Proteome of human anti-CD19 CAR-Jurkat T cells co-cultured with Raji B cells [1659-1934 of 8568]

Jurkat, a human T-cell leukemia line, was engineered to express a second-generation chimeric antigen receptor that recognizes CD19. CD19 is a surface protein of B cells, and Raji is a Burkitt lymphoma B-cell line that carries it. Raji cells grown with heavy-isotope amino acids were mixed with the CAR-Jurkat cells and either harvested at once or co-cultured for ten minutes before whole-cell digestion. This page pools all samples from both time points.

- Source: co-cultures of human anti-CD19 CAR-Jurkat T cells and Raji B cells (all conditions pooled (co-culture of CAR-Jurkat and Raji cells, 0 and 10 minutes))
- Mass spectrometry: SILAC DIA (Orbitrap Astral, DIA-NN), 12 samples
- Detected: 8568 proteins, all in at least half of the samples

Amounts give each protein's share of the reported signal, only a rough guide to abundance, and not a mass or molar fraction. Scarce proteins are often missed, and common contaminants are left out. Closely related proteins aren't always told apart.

- CBFA2T2 – Protein CBFA2T2 — 120 ppm
- CELF1 – CUGBP Elav-like family member 1 — 120 ppm
- RACGAP1 – Rac GTPase-activating protein 1 — 120 ppm
- CCDC124 – Coiled-coil domain-containing protein 124 — 110 ppm
- CPD – Carboxypeptidase D — 110 ppm
- RSF1 – Remodeling and spacing factor 1 — 110 ppm
- CEP135 – Centrosomal protein of 135 kDa — 110 ppm
- ABCF2 – ATP-binding cassette sub-family F member 2 — 110 ppm
- WASL – Actin nucleation-promoting factor WASL — 110 ppm
- RRP12 – RRP12-like protein — 110 ppm
- ERO1A – ERO1-like protein alpha — 110 ppm
- POLR3F – DNA-directed RNA polymerase III subunit RPC6 — 110 ppm
- USP10 – Ubiquitin carboxyl-terminal hydrolase 10 — 110 ppm
- CHD1 – Chromodomain-helicase-DNA-binding protein 1 — 110 ppm
- PURB – Transcriptional regulator protein Pur-beta — 110 ppm
- MRPS34 – Small ribosomal subunit protein mS34 — 110 ppm
- UBE2Z – Ubiquitin-conjugating enzyme E2 Z — 110 ppm
- PHF6 – PHD finger protein 6 — 110 ppm
- NOP16 – Nucleolar protein 16 — 110 ppm
- DDI2 – Protein DDI1 homolog 2 — 110 ppm
- WDR36 – WD repeat-containing protein 36 — 110 ppm
- PIK3AP1 – Phosphoinositide 3-kinase adapter protein 1 — 110 ppm
- GPATCH1 – G patch domain-containing protein 1 — 110 ppm
- DR1 – Protein Dr1 — 110 ppm
- BAX – Apoptosis regulator BAX — 110 ppm
- CYB5B – Cytochrome b5 type B — 110 ppm
- HECTD1 – E3 ubiquitin-protein ligase HECTD1 — 110 ppm
- USP1 – Ubiquitin carboxyl-terminal hydrolase 1 — 110 ppm
- MTCH2 – Mitochondrial carrier homolog 2 — 110 ppm
- CRKL – Crk-like protein — 110 ppm
- LAMP1 – Lysosome-associated membrane glycoprotein 1 — 110 ppm
- MYH11 – Myosin-11 — 110 ppm
- MRPS2 – Small ribosomal subunit protein uS2m — 110 ppm
- NRDC – Nardilysin — 110 ppm
- PRAG1 – Inactive tyrosine-protein kinase PRAG1 — 110 ppm
- NUDCD1 – NudC domain-containing protein 1 — 110 ppm
- LGALS9 – Galectin-9 — 110 ppm
- TBC1D31 – TBC1 domain family member 31 — 110 ppm
- GMFG – Glia maturation factor gamma — 110 ppm
- PPP1R7 – Protein phosphatase 1 regulatory subunit 7 — 110 ppm
- PGP – Glycerol-3-phosphate phosphatase — 110 ppm
- MRPS31 – Small ribosomal subunit protein mS31 — 110 ppm
- SLC2A1 – Solute carrier family 2, facilitated glucose transporter member 1 — 110 ppm
- PDCD10 – Programmed cell death protein 10 — 110 ppm
- PLS1 – Plastin-1 — 110 ppm
- NME3 – Nucleoside diphosphate kinase 3 — 110 ppm
- ARL6IP5 – PRA1 family protein 3 — 110 ppm
- UCHL3 – Ubiquitin carboxyl-terminal hydrolase isozyme L3 — 110 ppm
- MBD1 – Methyl-CpG-binding domain protein 1 — 110 ppm
- LIG1 – DNA ligase 1 — 110 ppm
- AKR7A2 – Aflatoxin B1 aldehyde reductase member 2 — 110 ppm
- KIF14 – Kinesin-like protein KIF14 — 110 ppm
- APMAP – Adipocyte plasma membrane-associated protein — 110 ppm
- UBE2D2 – Ubiquitin-conjugating enzyme E2 D2 — 110 ppm
- MPDU1 – Mannose-P-dolichol utilization defect 1 protein — 110 ppm
- DDX47 – Probable ATP-dependent RNA helicase DDX47 — 110 ppm
- SPCS2 – Signal peptidase complex subunit 2 — 110 ppm
- MRPS27 – Small ribosomal subunit protein mS27 — 110 ppm
- MRPS33 – Small ribosomal subunit protein mS33 — 110 ppm
- POLR2H – DNA-directed RNA polymerases I, II, and III subunit RPABC3 — 110 ppm
- CD22 – B-cell receptor CD22 — 110 ppm
- CISD1 – CDGSH iron-sulfur domain-containing protein 1 — 110 ppm
- EEA1 – Early endosome antigen 1 — 110 ppm
- VPS35L – VPS35 endosomal protein-sorting factor-like — 110 ppm
- CORO7 – Coronin-7 — 110 ppm
- RBM33 – RNA-binding protein 33 — 110 ppm
- ISG15 – Ubiquitin-like protein ISG15 — 110 ppm
- PARP14 – Protein mono-ADP-ribosyltransferase PARP14 — 110 ppm
- TBC1D15 – TBC1 domain family member 15 — 110 ppm
- CHLSN – Protein cholesin — 110 ppm
- TRIR – Telomerase RNA component interacting RNase — 110 ppm
- PTRH2 – Peptidyl-tRNA hydrolase 2, mitochondrial — 110 ppm
- BOD1L1 – Biorientation of chromosomes in cell division protein 1-like 1 — 110 ppm
- COPS4 – COP9 signalosome complex subunit 4 — 110 ppm
- GSTM1 – Glutathione S-transferase Mu 1 — 110 ppm
- TAMM41 – Phosphatidate cytidylyltransferase, mitochondrial — 110 ppm
- UBE2S – Ubiquitin-conjugating enzyme E2 S — 110 ppm
- TMEM205 – Transmembrane protein 205 — 110 ppm
- FER – Tyrosine-protein kinase Fer — 110 ppm
- VPS18 – Vacuolar protein sorting-associated protein 18 homolog — 110 ppm
- SUCLA2 – Succinate--CoA ligase [ADP-forming] subunit beta, mitochondrial — 110 ppm
- PGRMC2 – Membrane-associated progesterone receptor component 2 — 110 ppm
- TMED4 – Transmembrane emp24 domain-containing protein 4 — 110 ppm
- ADISSP – Adipose-secreted signaling protein — 110 ppm
- ANKHD1 – Ankyrin repeat and KH domain-containing protein 1 — 110 ppm
- THOC2 – THO complex subunit 2 — 110 ppm
- STAU2 – Double-stranded RNA-binding protein Staufen homolog 2 — 110 ppm
- SUPT4H1 – Transcription elongation factor SPT4 — 110 ppm
- GTPBP6 – Putative GTP-binding protein 6 — 110 ppm
- B3GAT3 – Galactosylgalactosylxylosylprotein 3-beta-glucuronosyltransferase 3 — 110 ppm
- MAPK14 – Mitogen-activated protein kinase 14 — 110 ppm
- BICD2 – Protein bicaudal D homolog 2 — 110 ppm
- DCTN1 – Dynactin subunit 1 — 110 ppm
- ECI1 – Enoyl-CoA delta isomerase 1, mitochondrial — 110 ppm
- KPNA6 – Importin subunit alpha-7 — 110 ppm
- DNAJB14 – DnaJ homolog subfamily B member 14 — 110 ppm
- SLC25A1 – Tricarboxylate transport protein, mitochondrial — 110 ppm
- EEF1E1 – Eukaryotic translation elongation factor 1 epsilon-1 — 110 ppm
- POLR1D – DNA-directed RNA polymerases I and III subunit RPAC2 — 110 ppm
- CHMP7 – Charged multivesicular body protein 7 — 110 ppm
- PRKAR1A – cAMP-dependent protein kinase type I-alpha regulatory subunit — 110 ppm
- HSPA14 – Heat shock 70 kDa protein 14 — 110 ppm
- CYLD – Ubiquitin carboxyl-terminal hydrolase CYLD — 110 ppm
- SMC2 – Structural maintenance of chromosomes protein 2 — 110 ppm
- ACOT13 – Acyl-coenzyme A thioesterase 13 — 110 ppm
- PSMD5 – 26S proteasome non-ATPase regulatory subunit 5 — 110 ppm
- CHRAC1 – Chromatin accessibility complex protein 1 — 110 ppm
- ENY2 – Transcription and mRNA export factor ENY2 — 110 ppm
- CISD2 – CDGSH iron-sulfur domain-containing protein 2 — 110 ppm
- NT5C2 – Cytosolic purine 5'-nucleotidase — 110 ppm
- NUBP1 – Cytosolic Fe-S cluster assembly factor NUBP1 — 110 ppm
- TECPR2 – Tectonin beta-propeller repeat-containing protein 2 — 110 ppm
- KDM1A – Lysine-specific histone demethylase 1A — 110 ppm
- FAM83D – Protein FAM83D — 110 ppm
- USP24 – Ubiquitin carboxyl-terminal hydrolase 24 — 110 ppm
- ZC3H18 – Zinc finger CCCH domain-containing protein 18 — 110 ppm
- SLC25A25 – Mitochondrial adenyl nucleotide antiporter SLC25A25 — 110 ppm
- ARMC1 – Armadillo repeat-containing protein 1 — 110 ppm
- SLC29A1 – Equilibrative nucleoside transporter 1 — 110 ppm
- XRN1 – 5'-3' exoribonuclease 1 — 110 ppm
- LAMTOR3 – Ragulator complex protein LAMTOR3 — 110 ppm
- POLR1C – DNA-directed RNA polymerases I and III subunit RPAC1 — 110 ppm
- TUBGCP2 – Gamma-tubulin complex component 2 — 110 ppm
- GFM1 – Elongation factor G, mitochondrial — 110 ppm
- G3BP2 – Ras GTPase-activating protein-binding protein 2 — 110 ppm
- METTL3 – N(6)-adenosine-methyltransferase catalytic subunit METTL3 — 110 ppm
- PRKACB – cAMP-dependent protein kinase catalytic subunit beta — 110 ppm
- TSG101 – Tumor susceptibility gene 101 protein — 110 ppm
- UBL5 – Ubiquitin-like protein 5 — 110 ppm
- AHCTF1 – Protein ELYS — 110 ppm
- TIMM17B – Mitochondrial import inner membrane translocase subunit Tim17-B — 110 ppm
- BAZ1B – Tyrosine-protein kinase BAZ1B — 110 ppm
- TBL3 – Transducin beta-like protein 3 — 110 ppm
- UQCR10 – Cytochrome b-c1 complex subunit 9 — 110 ppm
- IMPDH1 – Inosine-5'-monophosphate dehydrogenase 1 — 110 ppm
- RBM17 – Splicing factor 45 — 110 ppm
- NBAS – NBAS subunit of NRZ tethering complex — 110 ppm
- NDUFB11 – NADH dehydrogenase [ubiquinone] 1 beta subcomplex subunit 11, mitochondrial — 110 ppm
- CFAP20 – Cilia- and flagella-associated protein 20 — 110 ppm
- PEPD – Xaa-Pro dipeptidase — 110 ppm
- GFM2 – Ribosome-releasing factor 2, mitochondrial — 110 ppm
- HIBCH – 3-hydroxyisobutyryl-CoA hydrolase, mitochondrial — 110 ppm
- XPO7 – Exportin-7 — 110 ppm
- GORASP2 – Golgi reassembly-stacking protein 2 — 110 ppm
- SRPRB – Signal recognition particle receptor subunit beta — 110 ppm
- KGD4 – Alpha-ketoglutarate dehydrogenase component 4 — 110 ppm
- IFI30 – Gamma-interferon-inducible lysosomal thiol reductase — 110 ppm
- PARP12 – Protein mono-ADP-ribosyltransferase PARP12 — 110 ppm
- HSPBP1 – Hsp70-binding protein 1 — 110 ppm
- AASDHPPT – L-aminoadipate-semialdehyde dehydrogenase-phosphopantetheinyl transferase — 110 ppm
- KCNAB2 – Voltage-gated potassium channel subunit beta-2 — 110 ppm
- SRP68 – Signal recognition particle subunit SRP68 — 110 ppm
- UMPS – Uridine 5'-monophosphate synthase — 110 ppm
- PRP4K – Serine/threonine-protein kinase PRP4 homolog — 110 ppm
- DNAJC9 – DnaJ homolog subfamily C member 9 — 110 ppm
- CUL5 – Cullin-5 — 110 ppm
- UFD1 – Ubiquitin recognition factor in ER-associated degradation protein 1 — 110 ppm
- CIT – Citron Rho-interacting kinase — 100 ppm
- SCD – Stearoyl-CoA desaturase — 100 ppm
- ERAP1 – Endoplasmic reticulum aminopeptidase 1 — 100 ppm
- BCAS2 – Pre-mRNA-splicing factor SPF27 — 100 ppm
- LIG3 – DNA ligase 3 — 100 ppm
- PPP1R10 – Serine/threonine-protein phosphatase 1 regulatory subunit 10 — 100 ppm
- FAR1 – Fatty acyl-CoA reductase 1 — 100 ppm
- MYLK – Myosin light chain kinase, smooth muscle — 100 ppm, found in 11 of 12
- ATP6V1B2 – V-type proton ATPase subunit B, brain isoform — 100 ppm
- SPN – Leukosialin — 100 ppm
- TRMT10C – tRNA methyltransferase 10 homolog C — 100 ppm
- OCIAD1 – OCIA domain-containing protein 1 — 100 ppm
- GALK1 – Galactokinase — 100 ppm
- NDUFS4 – NADH dehydrogenase [ubiquinone] iron-sulfur protein 4, mitochondrial — 100 ppm
- BCCIP – BRCA2 and CDKN1A-interacting protein — 100 ppm
- CLINT1 – Clathrin interactor 1 — 100 ppm
- COPZ1 – Coatomer subunit zeta-1 — 100 ppm
- COPS3 – COP9 signalosome complex subunit 3 — 100 ppm
- PPME1 – Protein phosphatase methylesterase 1 — 100 ppm
- EMD – Emerin — 100 ppm
- JMJD6 – Bifunctional arginine demethylase and lysyl-hydroxylase JMJD6 — 100 ppm
- RNF20 – E3 ubiquitin-protein ligase BRE1A — 100 ppm
- XPOT – Exportin-T — 100 ppm
- TOMM70 – Mitochondrial import receptor subunit TOM70 — 100 ppm
- UBA5 – Ubiquitin-like modifier-activating enzyme 5 — 100 ppm
- HAGH – Hydroxyacylglutathione hydrolase, mitochondrial — 100 ppm
- CCDC18 – Coiled-coil domain-containing protein 18 — 100 ppm
- UCK2 – Uridine-cytidine kinase 2 — 100 ppm
- SLC25A10 – Mitochondrial dicarboxylate carrier — 100 ppm
- TUT1 – Speckle targeted PIP5K1A-regulated poly(A) polymerase — 100 ppm
- USF2 – Upstream stimulatory factor 2 — 100 ppm
- PPIL1 – Peptidyl-prolyl cis-trans isomerase-like 1 — 100 ppm
- RPP30 – Ribonuclease P protein subunit p30 — 100 ppm
- DNMT3A – DNA (cytosine-5)-methyltransferase 3A — 100 ppm
- EXOG – Nuclease EXOG, mitochondrial — 100 ppm
- KIF20A – Kinesin-like protein KIF20A — 100 ppm
- RRP1B – Ribosomal RNA processing protein 1 homolog B — 100 ppm
- LRRC40 – Leucine-rich repeat-containing protein 40 — 100 ppm
- REXO2 – Oligoribonuclease, mitochondrial — 100 ppm
- PCK2 – Phosphoenolpyruvate carboxykinase [GTP], mitochondrial — 100 ppm
- GNAI3 – Guanine nucleotide-binding protein G(i) subunit alpha-3 — 100 ppm
- PSMB10 – Proteasome subunit beta type-10 — 100 ppm
- SMC1A – Structural maintenance of chromosomes protein 1A — 100 ppm
- MAP2K2 – Dual specificity mitogen-activated protein kinase kinase 2 — 100 ppm
- TRIP11 – Thyroid receptor-interacting protein 11 — 100 ppm
- NDUFB4 – NADH dehydrogenase [ubiquinone] 1 beta subcomplex subunit 4 — 100 ppm
- UBE3A – Ubiquitin-protein ligase E3A — 100 ppm
- RBM10 – RNA-binding protein 10 — 100 ppm
- YTHDF2 – YTH domain-containing family protein 2 — 100 ppm
- ADI1 – Acireductone dioxygenase — 100 ppm
- PLAA – Phospholipase A-2-activating protein — 100 ppm
- STRN3 – Striatin-3 — 100 ppm
- UBE3C – Ubiquitin-protein ligase E3C — 100 ppm
- ALDH5A1 – Succinate-semialdehyde dehydrogenase, mitochondrial — 100 ppm
- DCPS – m7GpppX diphosphatase — 100 ppm
- UAP1 – UDP-N-acetylhexosamine pyrophosphorylase — 100 ppm
- CSNK2A2 – Casein kinase II subunit alpha' — 100 ppm
- MYO9B – Unconventional myosin-IXb — 100 ppm
- GIGYF2 – GRB10-interacting GYF protein 2 — 100 ppm
- AP1G1 – AP-1 complex subunit gamma-1 — 100 ppm
- NOL6 – Nucleolar protein 6 — 100 ppm
- STIM1 – Stromal interaction molecule 1 — 100 ppm
- RAD50 – DNA repair protein RAD50 — 100 ppm
- ARID4B – AT-rich interactive domain-containing protein 4B — 100 ppm
- TMEM97 – Sigma intracellular receptor 2 — 100 ppm
- AP2A1 – AP-2 complex subunit alpha-1 — 100 ppm
- PPT1 – Palmitoyl-protein thioesterase 1 — 100 ppm
- NDUFA12 – NADH dehydrogenase [ubiquinone] 1 alpha subcomplex subunit 12 — 100 ppm
- TOR1AIP1 – Torsin-1A-interacting protein 1 — 100 ppm
- TMED5 – Transmembrane emp24 domain-containing protein 5 — 100 ppm
- ADK – Adenosine kinase — 100 ppm
- PFKFB3 – 6-phosphofructo-2-kinase/fructose-2,6-bisphosphatase 3 — 100 ppm
- NDUFV1 – NADH dehydrogenase [ubiquinone] flavoprotein 1, mitochondrial — 100 ppm
- URGCP – Up-regulator of cell proliferation — 100 ppm
- NEMF – Ribosome quality control complex subunit NEMF — 100 ppm
- PRPF31 – U4/U6 small nuclear ribonucleoprotein Prp31 — 100 ppm
- MRPS11 – Small ribosomal subunit protein uS11m — 100 ppm
- DRG2 – Developmentally-regulated GTP-binding protein 2 — 100 ppm
- ROCK1 – Rho-associated protein kinase 1 — 100 ppm
- IRF2BP2 – Interferon regulatory factor 2-binding protein 2 — 100 ppm
- KDM5C – Lysine-specific demethylase 5C — 100 ppm
- SNX5 – Sorting nexin-5 — 100 ppm
- ENO2 – Gamma-enolase — 100 ppm
- TXNDC9 – Thioredoxin domain-containing protein 9 — 100 ppm
- SLC16A1 – Monocarboxylate transporter 1 — 100 ppm
- TIMM50 – Mitochondrial import inner membrane translocase subunit TIM50 — 100 ppm
- HERC2 – E3 ubiquitin-protein ligase HERC2 — 100 ppm
- SPTBN2 – Spectrin beta chain, non-erythrocytic 2 — 100 ppm
- CNP – 2',3'-cyclic-nucleotide 3'-phosphodiesterase — 100 ppm
- SNX6 – Sorting nexin-6 — 99 ppm
- UBAP2L – Ubiquitin-associated protein 2-like — 99 ppm
- ERGIC1 – Endoplasmic reticulum-Golgi intermediate compartment protein 1 — 99 ppm
- GTF2F2 – General transcription factor IIF subunit 2 — 99 ppm
- USP4 – Ubiquitin carboxyl-terminal hydrolase 4 — 99 ppm
- SETD2 – Histone-lysine N-methyltransferase SETD2 — 99 ppm
- AGL – Glycogen debranching enzyme — 99 ppm
- PYCR2 – Pyrroline-5-carboxylate reductase 2 — 99 ppm
- ACAD9 – Complex I assembly factor ACAD9, mitochondrial — 99 ppm
- ZYX – Zyxin — 99 ppm
- MVP – Major vault protein — 99 ppm
- POTEI – POTE ankyrin domain family member I — 99 ppm
- TES – Testin — 99 ppm
- COPG1 – Coatomer subunit gamma-1 — 99 ppm
- RPS4Y1 – Small ribosomal subunit protein eS4, Y isoform 1 — 98 ppm
- CLPX – ATP-dependent clpX-like chaperone, mitochondrial — 98 ppm
- ALMS1 – Centrosome-associated protein ALMS1 — 98 ppm
- KIF2C – Kinesin-like protein KIF2C — 98 ppm
- DHCR24 – Delta(24)-sterol reductase — 98 ppm
- SNW1 – SNW domain-containing protein 1 — 98 ppm
- BAG6 – Large proline-rich protein BAG6 — 98 ppm
- NDUFAF2 – NADH dehydrogenase [ubiquinone] 1 alpha subcomplex assembly factor 2 — 98 ppm
- TPD52L2 – Tumor protein D54 — 98 ppm
- MYDGF – Myeloid-derived growth factor — 98 ppm
- KDSR – 3-ketodihydrosphingosine reductase — 98 ppm
- SBDS – Ribosome maturation protein SBDS — 98 ppm
- NDUFB3 – NADH dehydrogenase [ubiquinone] 1 beta subcomplex subunit 3 — 98 ppm
- GNL3L – Guanine nucleotide-binding protein-like 3-like protein — 98 ppm
- GNAQ – Guanine nucleotide-binding protein G(q) subunit alpha — 98 ppm
- NUP62 – Nuclear pore glycoprotein p62 — 98 ppm